== SLC39A11, Zinc transporter ZIP11, Homo sapiens ==

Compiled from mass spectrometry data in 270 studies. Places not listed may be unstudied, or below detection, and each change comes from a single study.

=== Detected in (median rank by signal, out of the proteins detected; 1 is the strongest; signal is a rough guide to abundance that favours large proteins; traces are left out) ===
  bile duct  rank 930 of 4600 (1 study)
  jejunal enterocytes  rank 1200 of 6200 (1 study)
  jejunal mucosa  rank 1300 of 6400 (1 study)
  SEM cells  rank 1600 of 8100 (1 study)
  jejunal enteroids  rank 1700 of 6700 (1 study)
  colon goblet cells  rank 1900 of 6800 (1 study)
  monocyte-derived macrophages  rank 1700 of 5000 (6 studies, 210 to 3600)
  liver metastasis  rank 2000 of 7000 (1 study)
  exocrine pancreas parenchyma  rank 1900 of 5900 (1 study)
  IMR-90 cells  rank 2100 of 7500 (1 study)
  pericytes  rank 2000 of 6500 (1 study)
  microglia  rank 2100 of 7200 (1 study)
  valve interstitial cells  rank 2200 of 7600 (1 study)
  transplanted colon organoids  rank 1800 of 4700 (1 study)
  monocyte-derived mature dendritic cells (Homo sapiens with Human alphaherpesvirus 1)  rank 1700 of 3900 (1 study)
  primary hepatocytes  rank 2000 of 5400 (2 studies, 1900 to 2000)
  esophageal epithelium  rank 1300 of 2500 (1 study)
  colorectal adenoma  rank 1900 of 5200 (2 studies, 1300 to 2600)
  rectal cancer  rank 1700 of 4000 (1 study)
  lung tumor  rank 2300 of 6800 (2 studies, 1700 to 2800)
  pancreatic tumor  rank 2500 of 8200 (2 studies, 1700 to 3300)
  hepatocytes  rank 1700 of 3800 (6 studies, 1500 to 2200)
  pericytes (Homo sapiens with Human immunodeficiency virus 1 with Severe acute respiratory syndrome coronavirus 2)  rank 2200 of 6500 (1 study)
  breast tumor  rank 1900 of 4600 (3 studies, 800 to 2900)
  gastric cancer cell lines  rank 2400 of 7500 (1 study)
  monocyte-derived mature dendritic cells  rank 1800 of 3900 (1 study)
  monocyte-derived mature dendritic cells (Homo sapiens with Human alphaherpesvirus 2)  rank 1800 of 3900 (1 study)
  skin organoid epidermis  rank 2500 of 7100 (1 study)
  pancreas  rank 2400 of 6300 (2 studies, 1500 to 3400)
  pericytes (Homo sapiens with Severe acute respiratory syndrome coronavirus 2)  rank 2500 of 6500 (1 study)
  lung  rank 3000 of 9800 (2 studies, 1400 to 4700)
  AML cells  rank 2300 of 5400 (2 studies, 1600 to 2900)
  iPSC-derived macrophages  rank 2100 of 4500 (4 studies, 1100 to 5000)
  leukemic stem/progenitor cells  rank 2800 of 7800 (1 study)
  T47D cells  rank 2500 of 5900 (3 studies, 2000 to 2600)
  intestinal organoid monolayers (Homo sapiens with microbial community)  rank 2600 of 6300 (1 study)
  iPSC-derived cardiac cells  rank 2700 of 6800 (1 study)
  lung adenocarcinoma cells  rank 2800 of 7100 (2 studies, 1900 to 3600)
  esophagus  rank 2500 of 6000 (1 study)
  head and neck squamous cell carcinoma tumor  rank 3200 of 9200 (1 study)
  exocrine pancreas  rank 2500 of 5800 (2 studies, 2500 to 2600)
  liver  rank 2400 of 4900 (15 studies, middle half 1900 to 2800)
  macrophages  rank 2100 of 3600 (2 studies, 1800 to 2300)
  A549-ACE2 cells (Homo sapiens with Severe acute respiratory syndrome coronavirus 2)  rank 2600 of 5700 (1 study)
  colorectal tumor  rank 3500 of 10000 (1 study)
  AsPC-1 cells  rank 2900 of 6700 (1 study)
  nasal mucosa  rank 2200 of 4000 (1 study)
  ABC-1 cells  rank 2000 of 3300 (1 study)
  U937 cells  rank 2500 of 4900 (3 studies, 2200 to 5000)
  mature monocyte-derived dendritic cells  rank 2200 of 3800 (1 study)
  A-498 cells  rank 3100 of 7400 (1 study)
  iPSC-derived neurons  rank 3000 of 6900 (3 studies, 1800 to 4600)
  SK-N-BE(2) cells  rank 3200 of 7600 (1 study)
  PL-21 cells  rank 2800 of 5700 (1 study)
  Calu-3 cells  rank 3200 of 7400 (2 studies, 1600 to 4800)
  MUTZ-3 cells  rank 2400 of 4200 (1 study)
  3D bone model  rank 2200 of 3300 (1 study)
  H441 cells  rank 3300 of 7700 (2 studies, 3000 to 3600)
  SW1463 cells  rank 3500 of 8600 (1 study)
  mature monocyte-derived dendritic cells (Homo sapiens with human herpesvirus 1)  rank 2300 of 3800 (1 study)
  Mono-Mac-6 cells  rank 2900 of 6000 (1 study)
  NCI-H292 cells  rank 3000 of 6000 (1 study)
  colon mucosa  rank 2500 of 4100 (2 studies, 2100 to 2800)
  blood neutrophils  rank 2400 of 4000 (5 studies, 1200 to 2600)
  ovarian tumor  rank 3500 of 8100 (2 studies, 3300 to 3700)
  LGG275 astrocytoma cells  rank 2900 of 5300 (1 study)
  anterior lens capsule  rank 2900 of 5500 (1 study)
  CD4+ T cells  rank 3500 of 7700 (2 studies, 2900 to 4100)
  acute myeloid leukemia cells  rank 2600 of 4300 (1 study)
  A549 cells (Homo sapiens with Influenza A virus)  rank 3700 of 8600 (1 study)
  thoracic aorta  rank 3300 of 6800 (1 study)
  Jurkat cells  rank 3400 of 7000 (2 studies, 3100 to 3700)
  hepatocyte spheroids  rank 2500 of 3700 (1 study)
  mature monocyte-derived dendritic cells (Homo sapiens with human herpesvirus 2)  rank 2500 of 3800 (1 study)
  liver spheroids  rank 3200 of 5900 (1 study)
  colon  rank 2700 of 4400 (3 studies, 1700 to 2700)
  HepG2 cells  rank 3600 of 7700 (9 studies, middle half 3100 to 4800)
  MOLM-13 cells  rank 3600 of 7600 (2 studies, 3100 to 4100)
  MCF-7 cells  rank 3600 of 7400 (7 studies, 2000 to 5300)
  iPSC-derived cardiomyocytes  rank 4400 of 11000 (1 study)
  pancreatic stroma  rank 3000 of 5300 (1 study)
  THP-1 macrophages  rank 3200 of 5500 (3 studies, 3000 to 3700)
  metastatic pancreatic ductal adenocarcinoma tumor  rank 3600 of 7000 (1 study)
  A375 cells  rank 4000 of 8500 (2 studies, 2600 to 5300)
  hepatic stellate cells  rank 3500 of 6400 (1 study)
  HCT116 cells  rank 3700 of 7300 (8 studies, middle half 3300 to 3900)
  HL-60 cells  rank 3200 of 5500 (2 studies, 3100 to 3300)
  TT cells  rank 4000 of 8100 (1 study)
  ML-2 cells  rank 3400 of 5800 (1 study)
  THP-1 cells  rank 3500 of 6200 (2 studies, 3200 to 3800)
  prostate cancer organoids  rank 3800 of 7100 (1 study)
  MV4-11 cells  rank 3800 of 7000 (4 studies, 2900 to 5200)
  U251 cells  rank 3700 of 6500 (2 studies, 3100 to 4400)
  PLB-985 cells  rank 3600 of 5900 (1 study)
  CD8+ CAR-T cells  rank 3700 of 6400 (1 study)
  MOLT-4 cells  rank 3600 of 6100 (1 study)
  PANC-1 cells  rank 4000 of 7500 (4 studies, 2700 to 5600)
  EOL-1 cells  rank 3600 of 5900 (1 study)
  peripheral blood leukemia cells  rank 3500 of 5700 (2 studies, 3200 to 3900)
  BT-549 cells  rank 3900 of 7000 (1 study)
  cerebral organoids  rank 4000 of 7200 (2 studies, 3900 to 4200)
  HPAC cells  rank 3700 of 6100 (1 study)
  melanoma  rank 3300 of 4800 (1 study)
  A549 cells  rank 4000 of 7100 (8 studies, middle half 3200 to 4300)
  EA.hy926 cells  rank 4300 of 7900 (2 studies, 3800 to 4700)
  MM6 cells  rank 3700 of 5900 (1 study)
  colon organoids  rank 4200 of 7500 (1 study)
  peripheral blood mononuclear cells  rank 3800 of 6100 (2 studies, 3300 to 4300)
  T cells  rank 3600 of 5400 (1 study)
  induced pluripotent stem cells  rank 4400 of 7900 (4 studies, 2700 to 6200)
  Kasumi-1 cells  rank 3800 of 5900 (1 study)
  CD4+ CAR-T cells  rank 3500 of 5100 (1 study)
  HMC3 cells  rank 4400 of 8100 (2 studies, 3800 to 5100)
  PSN1 cells  rank 4700 of 8900 (1 study)
  MCF7 and T47D cells  rank 4300 of 7400 (1 study)
  HEK293T cells  rank 4500 of 8100 (3 studies, 4100 to 6500)
  prostate cancer cells  rank 4900 of 9600 (1 study)
  NB4 cells  rank 3900 of 6000 (1 study)
  iPSC-derived astrocytes  rank 4200 of 6900 (2 studies, 4100 to 4300)
  NCI-H2030 cells  rank 4000 of 6200 (1 study)
  OCI-AML3 cells  rank 3900 of 6000 (1 study)
  A549-ACE2 cells  rank 3800 of 5700 (1 study)
  KG-1 cells  rank 4000 of 6000 (1 study)
  HMy2.C1R cells  rank 4500 of 7700 (1 study)
  OE33 cells  rank 3800 of 5500 (1 study)
  MRC-5 cells  rank 4000 of 5900 (1 study)
  SU.86.86 cells  rank 4600 of 7900 (1 study)
  patient-derived tumoroids  rank 4200 of 6600 (1 study)
  embryonic stem cells  rank 4400 of 7200 (3 studies, 3600 to 6600)
  enteroids  rank 4100 of 6300 (1 study)
  cultured cancer cells  rank 4800 of 8300 (1 study)
  SaOS-2 cells  rank 4400 of 7000 (1 study)
  mobilized peripheral blood CD34+ cells  rank 4800 of 8300 (1 study)
  OVCAR-3 cells  rank 4900 of 8700 (2 studies, 4400 to 5400)
  pancreatic islets  rank 4400 of 6900 (1 study)
  SKM-1 cells  rank 4100 of 6000 (1 study)
  LPS141 cells  rank 4300 of 6600 (1 study)
  MCF10A cells  rank 4700 of 7800 (2 studies, 3300 to 6200)
  UT-7 cells  rank 4100 of 5900 (1 study)
  LX-2 cells  rank 4600 of 7300 (2 studies, 4200 to 5000)
  proximal tubular epithelial cells  rank 4300 of 6400 (1 study)
  U2OS cells  rank 4700 of 7400 (5 studies, 2400 to 5700)
  Huh7 cells  rank 4900 of 7800 (4 studies, 3100 to 5000)
  MEG-01 cells  rank 4700 of 7300 (2 studies, 4600 to 4900)
  OPM-2 cells  rank 5000 of 8100 (1 study)
  mammary xenograft tumor (Homo sapiens with Mus musculus)  rank 5000 of 8100 (1 study)
  iPSC-derived retinal pigment epithelium  rank 4900 of 7600 (1 study)
  LS1034 cells  rank 5000 of 7900 (1 study)
  SW620 cells  rank 5000 of 7900 (1 study)
  KCNR cells  rank 5300 of 8700 (1 study)
  KBM-7 cells  rank 4900 of 7500 (1 study)
  SW480 cells  rank 5100 of 8200 (4 studies, 3200 to 5700)
  iPSC-derived endothelial cells  rank 4700 of 6700 (1 study)
  K562 cells  rank 5000 of 7700 (3 studies, 3700 to 5100)
  liver endothelial cells  rank 5300 of 8400 (1 study)
  articular chondrocytes  rank 4900 of 7200 (1 study)
  placenta barrier model  rank 4900 of 7000 (1 study)
  Calu-3 cells (Homo sapiens with Severe acute respiratory syndrome coronavirus 2)  rank 5000 of 7400 (3 studies, 1600 to 5100)
  HEK293 cells  rank 5200 of 7900 (6 studies, 3800 to 6900)
  kidney tubular epithelial cells  rank 5700 of 9200 (1 study)
  MDA-MB-231 cells  rank 5800 of 9400 (3 studies, 3300 to 5900)
  COR-L24 cells  rank 5500 of 8500 (1 study)
  HUVEC  rank 5600 of 8500 (1 study)
  HT-29 cells  rank 5800 of 9100 (3 studies, 4900 to 6000)
  MAST109 cells  rank 5700 of 8700 (1 study)
  prefrontal cortex  rank 5700 of 8500 (1 study)
  BT-20 cells  rank 5600 of 8100 (1 study)
  blood outgrowth endothelial cells  rank 5700 of 8300 (1 study)
  cardiac endothelial cells  rank 5700 of 8400 (1 study)
  LP-1 cells  rank 5600 of 8100 (1 study)
  SH-SY5Y cells  rank 6000 of 9000 (4 studies, 4500 to 6300)
  1321N1 cells  rank 6600 of 11000 (1 study)
  SNU-C5 cells (Homo sapiens with Escherichia coli)  rank 6000 of 9100 (1 study)
  embryoid bodies  rank 6300 of 9500 (1 study)
  MDA-MB-468 cells  rank 6800 of 11000 (1 study)
  LS180 cells  rank 7000 of 11000 (1 study)

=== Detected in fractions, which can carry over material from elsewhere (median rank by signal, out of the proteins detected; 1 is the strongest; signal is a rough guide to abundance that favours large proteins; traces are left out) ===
  NLF cells, plasma membrane  rank 1000 of 4300 (1 study)
  IMR-90 cells, soluble fraction  rank 1300 of 7100 (1 study)
  HEK293 cells, mitochondria  rank 1800 of 7000 (2 studies, 1700 to 1900)
  A549 cells, early endosomes (Homo sapiens with Influenza A virus)  rank 1900 of 7400 (1 study)
  A549 cells, late endosomes (Homo sapiens with Influenza A virus)  rank 1900 of 7200 (1 study)

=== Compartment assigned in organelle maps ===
  endoplasmic reticulum-Golgi intermediate compartment  HEK293 cells
  plasma membrane  A549 cells

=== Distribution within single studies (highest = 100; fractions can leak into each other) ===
  thyroid cancer cells 100, breast cancer cell lines 92, biliary tract cancer cell lines 89, pancreas cancer cell lines 84, down to skin cancer cell lines 35
  SK-BR-3 cells 100, HCC70 cells 92, MCF7 cells 88, HCC1954 cells 67, down to BT-549 cells 42
  T47D cells 100, MCF7 cells 76, HCC1419 cells 75, MDA-MB-157 cells 68, down to SUM149PT cells 35
  hepatocytes 100, Kupffer cells 24, hepatic stellate cells 13, liver sinusoidal endothelial cells 4
  MM1 cells 100, PL-21 cells 96, Mono-Mac-6 cells 91, MOLM-13 cells 81, down to HEL92.1.7 cells 17
  TT cells 100, SU.86.86 cells 59, COR-L24 cells 42, KYSE-270 cells 12
  AsPC-1 cells 100, PANC-1 cells 97, HPAC cells 50, Panc 10.05 cells 36, down to MIA PaCa-2 cells 4
  NOMO-1 cells 100, K562 cells 27, MOLM-16 cells 24

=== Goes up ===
  human 1BR3-hTERT immortalized fibroblasts | 6 Gy irradiation (48 h) vs untreated, in PBRM1 knockout cells | 1.5-fold (n=2)
  human A431 epidermoid carcinoma cells | gefitinib (48 h) vs untreated, both with control siRNA | 1.3-fold (n=3)
  primary B cells isolated from human peripheral blood and cultured | EBV infection (14 days) vs uninfected | 1.5-fold (n=3)
  primary B cells isolated from human peripheral blood and cultured | EBV infection (28 days) vs uninfected | 1.8-fold (n=3)
  surgically resected breast tissue from patients with triple-negative breast cancer | triple-negative breast tumor vs matched adjacent non-tumor tissue | 3.8-fold (n=9)
  cultured human cells | STM METTL3 inhibitor vs DMSO | 1.4-fold (n=4)
  embryoid bodies differentiated from human HS980 embryonic stem cells vs human HS980 embryonic stem cells | embryoid body differentiation vs undifferentiated stem cells | 2.2-fold (n=3)
  human HEK293T cells | chronic heat stress 39 °C for 4 days vs 37 °C, wild type | 1.6-fold (n=3)
  human HEK293T cells | chronic heat stress 39 °C for 4 days vs 37 °C, Hsp90α knockout | 1.7-fold (n=3)
  human HEK293T cells | chronic heat stress 39 °C for 4 days vs 37 °C, Hsp90β knockout | 1.8-fold (n=3)
  CD34-positive hematopoietic stem cells from mobilized peripheral blood of healthy donors, expanded in vitro | 14 days on 2D polystyrene vs day 0 | 2.1-fold (n=4)
  CD34-positive hematopoietic stem cells from mobilized peripheral blood of healthy donors, expanded in vitro | 14 days on 3D PDMS scaffolds vs day 0 | 2.1-fold (n=4)
  human HT-1080 fibrosarcoma cells | RSL3 vs vehicle (DMSO) | 1.3-fold (n=3)
  human HT29 colorectal cancer cells | PHD2 and GSTP1 double knockout vs control | 1.6-fold (n=3)
  proliferative early-passage human IMR90 lung fibroblasts | Inflachromene (5 days) vs untreated | 2.2-fold (n=3)
  proliferative early-passage human IMR90 lung fibroblasts | serum starvation (0.01% FBS, 1 day) vs complete medium | 1.7-fold (n=3)
  H9 human embryonic stem cells differentiating into induced neurons by NGN2 induction | day 2 vs day 0 of neuronal differentiation | 1.6-fold (n=2)
  H9 human embryonic stem cells differentiating into induced neurons by NGN2 induction | day 4 vs day 0 of neuronal differentiation | 1.3-fold (n=2)
  H9 human embryonic stem cells differentiating into induced neurons by NGN2 induction | day 8 vs day 0 of neuronal differentiation | 2.6-fold (n=2)
  H9 human embryonic stem cells differentiating into induced neurons by NGN2 induction | day 10 vs day 0 of neuronal differentiation | 3.3-fold (n=2)
  H9 human embryonic stem cells differentiating into induced neurons by NGN2 induction | day 12 vs day 0 of neuronal differentiation | 2.3-fold (n=2)
  human induced pluripotent stem cells differentiated into keratinocytes in culture | day 17 of differentiation vs day 0 | 3.5-fold (n=5)
  human KOLF2.1J iPSCs differentiated into neurons in culture | day 3 of neuronal differentiation vs undifferentiated iPSCs | 1.7-fold (n=5)
  human KOLF2.1J iPSCs differentiated into neurons in culture | day 7 of neuronal differentiation vs undifferentiated iPSCs | 1.8-fold (n=5)
  human Ff-I01 iPSCs differentiated into hepatocyte-like cells in 2D culture | day 7 of differentiation vs day 0 iPSCs | 1.9-fold (n=3)
  human Ff-I01 iPSCs differentiated into hepatocyte-like cells in 2D culture | day 9 of differentiation vs day 0 iPSCs | 1.8-fold (n=3)
  human Ff-I01 iPSCs differentiated into hepatocyte-like cells in 2D culture | day 11 of differentiation vs day 0 iPSCs | 2-fold (n=3)
  human Ff-I01 iPSCs differentiated into hepatocyte-like cells in 2D culture | day 13 of differentiation vs day 0 iPSCs | 3.7-fold (n=3); this study has 2 more such comparisons
  human jejunal enteroids derived from adult stem cells | apical-out suspension culture vs Matrigel culture, both in differentiation medium for 6 days | 1.7-fold (n=4)
  human K562 chronic myeloid leukemia cells and their imatinib-resistant derivative ImR | imatinib vs untreated in K562 | 1.4-fold (n=4)
  monocyte-derived myeloid cells from healthy human blood donors vs monocytes from healthy human blood donors | M2 macrophages vs monocytes | 2.4-fold (n=3)
  human MCF7 breast cancer cells | STARD7 shRNA knockdown vs control shRNA | quantified only in STARD7 knockdown (n=3)
  human MDA-MB-231 breast cancer cells | palbociclib (7 days) vs DMSO, in serum-containing medium | 1.5-fold (n=2)
  human MDA-MB-231 breast cancer cells | palbociclib (7 days) vs DMSO, serum-free medium for the last 24 h | 1.5-fold (n=3)
  human OCI-Ly18 diffuse large B cell lymphoma cells | DOT1L inhibitor plus EZH2 inhibitor vs DMSO | 1.7-fold (n=4)
  human OCI-Ly8 diffuse large B cell lymphoma cells | DOT1L inhibitor plus EZH2 inhibitor vs DMSO | 1.7-fold (n=4)
  human PANC-1 pancreatic cancer cells | RMC-7977 (168 h) vs DMSO | 1.5-fold (n=3)
  laser-microdissected cells from formalin-fixed prostate tissue of a patient with signet ring cell carcinoma | signet ring carcinoma cells vs non-cancerous epithelial cells | 8.1-fold (n=3)
  human ReNcell neural stem cells differentiated into neurons | day 8 vs day 0 of neuronal induction, 2D culture | 1.7-fold (n=2)
  human ReNcell neural stem cells differentiated into neurons | day 18 vs day 0 of neuronal induction, 2D culture | 2.4-fold (n=2)
  human ReNcell neural stem cells differentiated into neurons | day 8 vs day 0 of neuronal induction, 3D culture | 1.5-fold (n=2)
  human ReNcell neural stem cells differentiated into neurons | day 18 vs day 0 of neuronal induction, 3D culture | 1.7-fold (n=2)
  human SH-SY5Y neuroblastoma cells | differentiated vs undifferentiated, wild type | 1.8-fold (n=3)
  human SH-SY5Y neuroblastoma cells | FT671 vs DMSO, undifferentiated | quantified only in Undiff FT671 (n=3)
  human SH-SY5Y neuroblastoma cells | differentiation for 10 days vs undifferentiated, wild type | 2-fold (n=3)
  human SU-DHL-6 diffuse large B cell lymphoma cells | DOT1L inhibitor plus EZH2 inhibitor vs DMSO | 1.8-fold (n=4)
  PMA-differentiated human THP-1 macrophages vs human THP-1 cells | PMA-differentiated M0 macrophages vs undifferentiated THP-1 monocytes | 2.9-fold (n=3)
  human naive pluripotent stem cells differentiated in 2D culture toward trophectoderm | 2% DMSO vs N2B27 medium without DMSO | 2-fold

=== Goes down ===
  cultured human cells (FamC set) | Torin vs DMSO | 1.4-fold (n=4)
  immature hepatocytes (day 16 of differentiation) derived from human embryonic stem cells | HNF4A DNA-binding domain deletion vs wild type, at day 16 | 1.7-fold (n=4)
  human induced pluripotent stem cells differentiated into keratinocytes in culture | passage 0 vs day 17 of differentiation | 2.5-fold (n=5)
  human JMSU1 bladder cancer cells | erdafitinib-resistant vs parental | 2-fold (n=3)
  human K562 leukemia cells | CDS2 knockout vs control sgRNA | 1.9-fold (n=4)
  liver tissue from patients with hepatocellular carcinoma | hepatocellular carcinoma tumor vs adjacent non-tumor tissue | 1.7-fold (n=124)
  formalin-fixed paraffin-embedded liver tissue from patients with hepatocellular carcinoma | lymphocyte-rich hepatocellular carcinoma vs adjacent normal tissue | 2.7-fold (n=13)
  formalin-fixed paraffin-embedded pancreas tissue from people | pancreatoblastoma vs normal | 1.6-fold (n=9)

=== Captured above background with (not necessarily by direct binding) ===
  anti-FLAG pull-downs from human Huh7 cells expressing FLAG-tagged dengue virus envelope protein | wild-type envelope pull-down vs control pull-down | 9.9-fold (n=3)
  anti-FLAG pull-downs from human Huh7 cells expressing FLAG-tagged dengue virus envelope protein | E273T envelope pull-down vs control pull-down | 16-fold (n=3)
  StcE E447D mucin pull-downs from human SK-BR-3 breast cancer cell lysate vs human SK-BR-3 breast cancer cell lysate | StcE E447D pull-down vs unenriched lysate | 12-fold (n=3)

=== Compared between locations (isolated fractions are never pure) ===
  Homo sapiens CD4+ T cells | membrane/organelle fraction vs cytosol, resting cells | 2.2-fold higher (n=3)
  cortical brain tissue of healthy adult humans | isolated cerebral vessels vs bulk cortical tissue | 2.3-fold higher (n=4)
  Homo sapiens | hepatic stellate cells vs hepatocytes | 5.9-fold lower (n=3)
  sorted cells of the IDH1-mutant astrocytoma-derived line LGG275 after growth factor withdrawal | CD44-negative GLAST-negative oligodendrocyte-like cells vs CD44-positive GLAST-positive astrocyte-like cells | 1.5-fold lower (n=3)
  Homo sapiens | liver sinusoidal endothelial cells vs hepatocytes | 24-fold lower (n=3)
  Homo sapiens | islets vs exocrine tissue, non-pregnant | 2.3-fold lower (n=6)

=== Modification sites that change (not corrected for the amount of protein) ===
  S125 phosphorylation (Q8N1S5): human cardiac myocytes (HCM) in culture | 10% serum (10 min) vs untreated | 2.4-fold higher (n=4)
  S125 phosphorylation (Q8N1S5): human HaCaT cells | 10% serum (10 min) vs untreated | 10-fold higher (n=4)
  S125 phosphorylation (Q8N1S5): human MIA PaCa-2 cells | 10% serum (10 min) vs untreated | 4.9-fold higher (n=4)
  S125 phosphorylation (Q8N1S5): human SU-DHL-4 cells | additional 10% serum (10 min) vs untreated | 2.4-fold higher (n=4)
  S140 phosphorylation (Q8N1S5): human skin-derived mast cells cultured from skin | SCF (8 min) vs untreated | 2.4-fold higher (n=3)
  S140 phosphorylation (Q8N1S5): human skin-derived mast cells cultured from skin | SCF (30 min) vs untreated | 3.6-fold higher (n=3)
  S140 phosphorylation (Q8N1S5): human skin-derived mast cells cultured from foreskin tissue | SCF (8 min) vs untreated | 2.4-fold higher (n=3)
  S140 phosphorylation (Q8N1S5): human skin-derived mast cells cultured from foreskin tissue | SCF (30 min) vs untreated | 3.6-fold higher (n=3)